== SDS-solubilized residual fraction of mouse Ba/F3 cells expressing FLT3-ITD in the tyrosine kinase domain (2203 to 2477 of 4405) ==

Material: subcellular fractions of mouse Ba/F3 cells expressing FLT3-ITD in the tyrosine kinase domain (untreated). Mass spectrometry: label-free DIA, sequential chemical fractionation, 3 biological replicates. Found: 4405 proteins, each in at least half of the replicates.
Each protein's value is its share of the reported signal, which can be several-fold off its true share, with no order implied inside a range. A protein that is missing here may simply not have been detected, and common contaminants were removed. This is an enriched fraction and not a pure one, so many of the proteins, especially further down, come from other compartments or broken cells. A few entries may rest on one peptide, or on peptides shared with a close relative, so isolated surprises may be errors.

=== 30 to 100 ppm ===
Symbol	Protein name	Annotated in
0610012G03Rik		
Abcb10	ATP-binding cassette sub-family B member 10, mitochondrial	mitochondrion
Abcd1	ATP-binding cassette sub-family D member 1	peroxisome and mitochondrion
Abhd12	Lysophosphatidylserine lipase ABHD12	endoplasmic reticulum and mitochondrion
Acad11	Acyl-CoA dehydrogenase family member 11	peroxisome and mitochondrion
Acadl	Long-chain specific acyl-CoA dehydrogenase, mitochondrial	mitochondrion
Actn1	Alpha-actinin-1	cytoplasm and cytoskeleton
Adar	Double-stranded RNA-specific adenosine deaminase	cytoplasm and nucleus
Ago2	Protein argonaute-2	cytoplasm and p-body
Ahnak		
Akap8	A-kinase anchor protein 8	nucleus and nucleolus
Ankrd17	Ankyrin repeat domain-containing protein 17	cytoplasm and nucleus
Ap1b1	AP-1 complex subunit beta-1	cytoplasmic vesicle and clathrin-coated vesicle membrane
Ap1m1	AP-1 complex subunit mu-1	Golgi and cytoplasmic vesicle
Ap2a1	AP-2 complex subunit alpha-1	cell membrane and membrane
Arfip1	Arfaptin-1	Golgi
Arhgap11a	Rho GTPase-activating protein 11A	nucleus
Arhgap45	Rho GTPase-activating protein 45	cytoplasm and cell projection
Arpp19	cAMP-regulated phosphoprotein 19	cytoplasm
Atad2b		
Atad5	ATPase family AAA domain-containing protein 5	nucleus
Atm	Serine-protein kinase ATM	nucleus and cytoplasmic vesicle
Atp6v0d1	V-type proton ATPase subunit d 1	membrane and lysosome
Atp6v1a	V-type proton ATPase catalytic subunit A	cytoplasm and cytosol
B2m	Beta-2-microglobulin	secreted
Bag6	Large proline-rich protein BAG6	cytoplasm and cytosol
Bckdha	2-oxoisovalerate dehydrogenase subunit alpha, mitochondrial	mitochondrion
Bid	BH3-interacting domain death agonist	cytoplasm and mitochondrion
Bmp2k	BMP-2-inducible protein kinase	nucleus
Bola1	BolA-like protein 1	mitochondrion
Bptf		
Btaf1		
C1galt1	Glycoprotein-N-acetylgalactosamine 3-beta-galactosyltransferase 1	membrane
Card19	Caspase recruitment domain-containing protein 19	endoplasmic reticulum and mitochondrion
Cbx2	Chromobox protein homolog 2	nucleus and chromosome
Cbx4	E3 SUMO-protein ligase CBX4	nucleus
Ccdc22	Coiled-coil domain-containing protein 22	endosome and cytoplasm
Ccdc71	Coiled-coil domain-containing protein 71	
Cdk2	Cyclin-dependent kinase 2	cytoplasm and cytoskeleton
Cdkn2aipnl	CDKN2AIP N-terminal-like protein	
Cenpc	Centromere protein C	nucleus and chromosome
Cfap20	Cilia- and flagella-associated protein 20	nucleus and cytoplasm
Cfdp1	Craniofacial development protein 1	chromosome and centromere
Chd1	Chromodomain-helicase-DNA-binding protein 1	nucleus and cytoplasm
Chd8	Chromodomain-helicase-DNA-binding protein 8	nucleus
Cir1	Corepressor interacting with RBPJ 1	nucleus and cytoplasm
Ckap2	Cytoskeleton-associated protein 2	cytoplasm and cytoskeleton
Clasp2	CLIP-associating protein 2	cytoplasm and cytoskeleton
Clk3	Dual specificity protein kinase CLK3	nucleus and cytoplasm
Cmss1	Protein CMSS1	
Cmtm7	CKLF-like MARVEL transmembrane domain-containing protein 7	membrane
Cndp2	Cytosolic non-specific dipeptidase	cytoplasm
Cnot9	CCR4-NOT transcription complex subunit 9	nucleus and cytoplasm
Cnp	2',3'-cyclic-nucleotide 3'-phosphodiesterase	membrane and melanosome
Cox7c	Cytochrome c oxidase subunit 7C, mitochondrial	mitochondrion
Csk	Tyrosine-protein kinase CSK	cytoplasm and cell membrane
Csnk1d	Casein kinase I isoform delta	cytoplasm and nucleus
Ctbp1	C-terminal-binding protein 1	cytoplasm and nucleus
Ctbp2	C-terminal-binding protein 2	nucleus and synapse
Ctsb	Cathepsin B	lysosome and melanosome
Cul4b	Cullin-4B	cytoplasm and nucleus
Cxxc1	CXXC-type zinc finger protein 1	nucleus
Cyb5a	Cytochrome b5	endoplasmic reticulum and microsome membrane
Dapp1	Dual adapter for phosphotyrosine and 3-phosphotyrosine and 3-phosphoinositide	cytoplasm and membrane
Dars2	Aspartate--tRNA ligase, mitochondrial	mitochondrion
Dctn4	Dynactin subunit 4	cytoplasm and cytoskeleton
Ddx55	ATP-dependent RNA helicase DDX55	nucleus and nucleoplasm
Dhrs7	Dehydrogenase/reductase SDR family member 7	endoplasmic reticulum
Dhx36	ATP-dependent DNA/RNA helicase DHX36	nucleus and cytoplasm
Diexf		
Dnajb1	DnaJ homolog subfamily B member 1	cytoplasm and nucleus
Dnttip1	Deoxynucleotidyltransferase terminal-interacting protein 1	nucleus
Dsn1	Kinetochore-associated protein DSN1 homolog	nucleus and chromosome
Dynlrb1	Dynein light chain roadblock-type 1	cytoplasm and cytoskeleton
Ecsit	Evolutionarily conserved signaling intermediate in Toll pathway, mitochondrial	cytoplasm and nucleus
Eefsec	Selenocysteine-specific elongation factor	cytoplasm and nucleus
Efhd2	EF-hand domain-containing protein D2	membrane raft
Elf1	ETS-related transcription factor Elf-1	nucleus
Elovl5	Very long chain fatty acid elongase 5	endoplasmic reticulum and cell projection
Ep400	E1A-binding protein p400	nucleus
Epb41	Protein 4.1	nucleus and cytoplasm
Ercc2	General transcription and DNA repair factor IIH helicase subunit XPD	nucleus and cytoplasm
Ercc3	General transcription and DNA repair factor IIH helicase/translocase subunit XPB	nucleus
Eri1	3'-5' exoribonuclease 1	cytoplasm and nucleus
Erp44	Endoplasmic reticulum resident protein 44	endoplasmic reticulum
Evi2b	Protein EVI2B	membrane
Exosc3	Exosome complex component RRP40	cytoplasm and nucleus
Fbxo28	F-box only protein 28	chromosome and centromere
Fech	Ferrochelatase, mitochondrial	mitochondrion
Fli1	Friend leukemia integration 1 transcription factor	nucleus
Fosl2	Fos-related antigen 2	nucleus
Foxn2		
Gadd45gip1	Large ribosomal subunit protein mL64	mitochondrion and nucleus
Galnt7	N-acetylgalactosaminyltransferase 7	Golgi
Gatad1	GATA zinc finger domain-containing protein 1	nucleus
Gbf1	Golgi-specific brefeldin A-resistance guanine nucleotide exchange factor 1	Golgi and endoplasmic reticulum
Gcc1	GRIP and coiled-coil domain-containing protein 1	cytoplasm and Golgi
Golt1b	Vesicle transport protein GOT1B	Golgi
Got1	Aspartate aminotransferase, cytoplasmic	cytoplasm
Gps1	COP9 signalosome complex subunit 1	cytoplasm and nucleus
Grhpr	Glyoxylate reductase/hydroxypyruvate reductase	
Gtf2a1	Transcription initiation factor IIA subunit 1	nucleus
Gtf2b	Transcription initiation factor IIB	nucleus and chromosome
Gtf2h4	General transcription factor IIH subunit 4	nucleus
Gtf3c1	General transcription factor 3C polypeptide 1	nucleus
Gtf3c5	General transcription factor 3C polypeptide 5	nucleus
Haus7	HAUS augmin-like complex subunit 7	cytoplasm and cytoskeleton
Hddc3	Guanosine-3',5'-bis(diphosphate) 3'-pyrophosphohydrolase MESH1	
Hipk3	Homeodomain-interacting protein kinase 3	cytoplasm and nucleus
Hm13	Signal peptide peptidase	endoplasmic reticulum and membrane
Hsdl2	Hydroxysteroid dehydrogenase-like protein 2	peroxisome and mitochondrion
Hspa13	Heat shock 70 kDa protein 13	microsome and endoplasmic reticulum
Ifitm3	Interferon-induced transmembrane protein 3	cell membrane and late endosome membrane
Ilkap	Integrin-linked kinase-associated serine/threonine phosphatase 2C	cytoplasm
Ino80e		
Inpp4a	Inositol polyphosphate-4-phosphatase type I A	early endosome membrane and recycling endosome membrane
Ints11	Integrator complex subunit 11	nucleus and cytoplasm
Ints9	Integrator complex subunit 9	nucleus and cytoplasm
Itga4	Integrin alpha-4	membrane
Itprip	Inositol 1,4,5-trisphosphate receptor-interacting protein	cell membrane and nucleus
Itsn2	Intersectin-2	cytoplasm
Kiaa2013	Uncharacterized protein KIAA2013	membrane
Kin	DNA/RNA-binding protein KIN17	nucleus and cytoplasm
Kti12	Protein KTI12 homolog	
Lamtor5	Ragulator complex protein LAMTOR5	lysosome and cytoplasm
Lgals3bp	Galectin-3-binding protein	secreted and extracellular space
Lman2l	VIP36-like protein	endoplasmic reticulum and Golgi
Lpcat4	Lysophospholipid acyltransferase LPCAT4	endoplasmic reticulum
Lpxn	Leupaxin	cytoplasm and cell junction
Lrch4	Leucine-rich repeat and calponin homology domain-containing protein 4	cell membrane
Lrpap1	Alpha-2-macroglobulin receptor-associated protein	rough endoplasmic reticulum lumen and endoplasmic reticulum
Lrrc40	Leucine-rich repeat-containing protein 40	
Lrrc47	Leucine-rich repeat-containing protein 47	
Macrod1	ADP-ribose glycohydrolase MACROD1	nucleus
Maff	Transcription factor MafF	nucleus
Man1b1	Endoplasmic reticulum mannosyl-oligosaccharide 1,2-alpha-mannosidase	endoplasmic reticulum
Mars		
Mcat	Malonyl-CoA-acyl carrier protein transacylase, mitochondrial	mitochondrion
Mccc1	Methylcrotonoyl-CoA carboxylase subunit alpha, mitochondrial	mitochondrion
Mccc2	Methylcrotonoyl-CoA carboxylase beta chain, mitochondrial	mitochondrion
Med1	Mediator of RNA polymerase II transcription subunit 1	nucleus
Med10	Mediator of RNA polymerase II transcription subunit 10	nucleus
Med16	Mediator of RNA polymerase II transcription subunit 16	nucleus
Med24	Mediator of RNA polymerase II transcription subunit 24	nucleus
Med30	Mediator of RNA polymerase II transcription subunit 30	nucleus
Men1	Menin	nucleus
Mepce	7SK snRNA methylphosphate capping enzyme	nucleus
Metap1	Methionine aminopeptidase 1	cytoplasm
Mgrn1	E3 ubiquitin-protein ligase MGRN1	early endosome and cytoplasm
Micu1	Calcium uptake protein 1, mitochondrial	mitochondrion
Mlf2	Myeloid leukemia factor 2	cytoplasm and nucleus
Mmtag2	Multiple myeloma tumor-associated protein 2 homolog	
Mpp6		
Mri1	Methylthioribose-1-phosphate isomerase	cytoplasm and nucleus
Mrpl21	Large ribosomal subunit protein bL21m	mitochondrion
Mrpl23	Large ribosomal subunit protein uL23m	mitochondrion
Mrpl34	Large ribosomal subunit protein bL34m	mitochondrion
Mrpl53	Large ribosomal subunit protein mL53	mitochondrion
Mrps16	Small ribosomal subunit protein bS16m	mitochondrion
Mrps22	Small ribosomal subunit protein mS22	mitochondrion
Mrps30	Large ribosomal subunit protein mL65	mitochondrion
Mrps31	Small ribosomal subunit protein mS31	mitochondrion
Msl1	Male-specific lethal 1 homolog	nucleus and nucleoplasm
Mtif2	Translation initiation factor IF-2, mitochondrial	mitochondrion
Mtnd4	NADH-ubiquinone oxidoreductase chain 4	mitochondrion
Muc13	Mucin-13	cell membrane and secreted
Mzt2	Mitotic-spindle organizing protein 2	cytoplasm and cytoskeleton
Naa50	N-alpha-acetyltransferase 50	cytoplasm and nucleus
Naxe	NAD(P)H-hydrate epimerase	mitochondrion and secreted
Ncf2	Neutrophil cytosol factor 2	cytoplasm
Ndufaf4	NADH dehydrogenase [ubiquinone] 1 alpha subcomplex assembly factor 4	mitochondrion and membrane
Nfe2	Transcription factor NF-E2 45 kDa subunit	nucleus and pml body
Nnt	NAD(P) transhydrogenase, mitochondrial	mitochondrion
Nob1	RNA-binding protein NOB1	nucleus
Nsl1	Kinetochore-associated protein NSL1 homolog	nucleus and chromosome
Nsmce1	Non-structural maintenance of chromosomes element 1 homolog	nucleus and chromosome
Nucks1	Nuclear ubiquitous casein and cyclin-dependent kinase substrate 1	nucleus and chromosome
Nudcd2	NudC domain-containing protein 2	chromosome and centromere
Nudt16l1	Tudor-interacting repair regulator protein	nucleus
Nxt1	NTF2-related export protein 1	nucleus and cytoplasm
Odr4	Protein odr-4 homolog	membrane
Otub1	Ubiquitin thioesterase OTUB1	cytoplasm
Pbdc1	Protein PBDC1	
Pet117	Protein PET117 homolog, mitochondrial	mitochondrion
Pex6	Peroxisomal ATPase PEX6	cytoplasm and cytosol
Phf10	PHD finger protein 10	nucleus
Phf2	Lysine-specific demethylase PHF2	nucleus and nucleolus
Phrf1	PHD and RING finger domain-containing protein 1	
Pik3cg	Phosphatidylinositol 4,5-bisphosphate 3-kinase catalytic subunit gamma isoform	cytoplasm and cell membrane
Pla2g4a	Cytosolic phospholipase A2	cytoplasm and Golgi
Plbd1	Phospholipase B-like 1	lysosome
Pld4	5'-3' exonuclease PLD4	endoplasmic reticulum and Golgi
Pof1b	Protein POF1B	cell junction and tight junction
Polb	DNA polymerase beta	nucleus and cytoplasm
Pole4	DNA polymerase epsilon subunit 4	nucleus
Polr1b	DNA-directed RNA polymerase I subunit RPA2	nucleus and nucleolus
Ppa2	Inorganic pyrophosphatase 2, mitochondrial	mitochondrion
Ppif	Peptidyl-prolyl cis-trans isomerase F, mitochondrial	mitochondrion
Ppp1r7	Protein phosphatase 1 regulatory subunit 7	nucleus
Prorsd1	Prolyl-tRNA synthetase associated domain-containing protein 1	
Prr11	Proline-rich protein 11	cytoplasm
Psmb5	Proteasome subunit beta type-5	cytoplasm and nucleus
Rac1	Ras-related C3 botulinum toxin substrate 1	cell membrane and melanosome
Rad51ap1	RAD51-associated protein 1	chromosome and nucleus
Ralgapa1	Ral GTPase-activating protein subunit alpha-1	cytoplasm and nucleus
Rbms1	RNA-binding motif, single-stranded-interacting protein 1	nucleus
Rbpms2	RNA-binding protein with multiple splicing 2	cytoplasm and nucleus
Rcor2	REST corepressor 2	nucleus
Rhot1	Mitochondrial Rho GTPase 1	mitochondrion
Ring1	E3 ubiquitin-protein ligase RING1	nucleus
Rnf40	E3 ubiquitin-protein ligase BRE1B	nucleus
Rnmt	mRNA cap guanine-N(7) methyltransferase	nucleus
Romo1	Reactive oxygen species modulator 1	mitochondrion
Rpl37	Large ribosomal subunit protein eL37	cytoplasm
Rsbn1	Lysine-specific demethylase 9	nucleus
Rsbn1l		
Runx3	Runt-related transcription factor 3	nucleus and cytoplasm
Rybp	RING1 and YY1-binding protein	nucleus and cytoplasm
Samd1	Sterile alpha motif domain-containing protein 1	nucleus and chromosome
Sars		
Sbds	Ribosome maturation protein SBDS	cytoplasm and nucleus
Sec24c		
Sel1l	Protein sel-1 homolog 1	endoplasmic reticulum
Senp1	Sentrin-specific protease 1	nucleus and cytoplasm
Setd1a	Histone-lysine N-methyltransferase SETD1A	nucleus and chromosome
Sgpl1	Sphingosine-1-phosphate lyase 1	endoplasmic reticulum
Slc35a4	Probable UDP-sugar transporter protein SLC35A4	Golgi
Smarca2	SWI/SNF-related matrix-associated actin-dependent regulator of chromatin subfamily A member 2	nucleus
Smdt1	Essential MCU regulator, mitochondrial	mitochondrion
Smim15	Small integral membrane protein 15	membrane
Smim4		
Snx1	Sorting nexin-1	endosome membrane and Golgi
Spn	Leukosialin	membrane and cell projection
Spp1	Osteopontin	secreted
Spr	Sepiapterin reductase	cytoplasm
Sumo2	Small ubiquitin-related modifier 2	nucleus and pml body
Taf12	Transcription initiation factor TFIID subunit 12	nucleus
Taf6	Transcription initiation factor TFIID subunit 6	nucleus
Tcf12	Transcription factor 12	nucleus
Timm9	Mitochondrial import inner membrane translocase subunit Tim9	mitochondrion
Timmdc1	Complex I assembly factor TIMMDC1, mitochondrial	mitochondrion
Tm7sf3	Transmembrane 7 superfamily member 3	cell membrane
Tmed4	Transmembrane emp24 domain-containing protein 4	endoplasmic reticulum
Tmem115	Transmembrane protein 115	Golgi
Tmem230	Transmembrane protein 230	membrane and cytoplasmic vesicle
Tmem237	Transmembrane protein 237	membrane and cell projection
Trabd	TraB domain-containing protein	
Trmt10c	tRNA methyltransferase 10 homolog C	mitochondrion
Trrap	Transformation/transcription domain-associated protein	nucleus
Tubb3	Tubulin beta-3 chain	cytoplasm and cytoskeleton
Ubac2	Ubiquitin-associated domain-containing protein 2	endoplasmic reticulum
Ube2g2	Ubiquitin-conjugating enzyme E2 G2	endoplasmic reticulum and lipid droplet
Uchl3	Ubiquitin carboxyl-terminal hydrolase isozyme L3	cytoplasm
Ufd1	Ubiquitin recognition factor in ER-associated degradation protein 1	nucleus and cytoplasm
Uggt1	UDP-glucose:glycoprotein glucosyltransferase 1	endoplasmic reticulum
Uhrf2	E3 ubiquitin-protein ligase UHRF2	nucleus and chromosome
Uimc1	BRCA1-A complex subunit RAP80	nucleus
Utp23	rRNA-processing protein UTP23 homolog	nucleus and nucleolus
Uxs1	UDP-glucuronic acid decarboxylase 1	Golgi
Uxt	Protein UXT	cytoplasm and nucleus
Vps72	Vacuolar protein sorting-associated protein 72 homolog	nucleus
Wdr70	WD repeat-containing protein 70	
Wdr74	WD repeat-containing protein 74	nucleus and nucleolus
Wdr89	WD repeat-containing protein 89	
Xpot	Exportin-T	nucleus and cytoplasm
Xrcc1	DNA repair protein XRCC1	nucleus and chromosome
Ythdf1	YTH domain-containing family protein 1	cytoplasm and p-body
Zc3hc1	Zinc finger C3HC-type protein 1	nucleus
Zdhhc6	Palmitoyltransferase ZDHHC6	endoplasmic reticulum
Zfp292	Zinc finger protein 292	nucleus
Zfpm1	Zinc finger protein ZFPM1	nucleus
Zmynd8		
Znf281	Zinc finger protein 281	nucleus
Znf592	Zinc finger protein 592	nucleus
Znf830	Zinc finger protein 830	nucleus and chromosome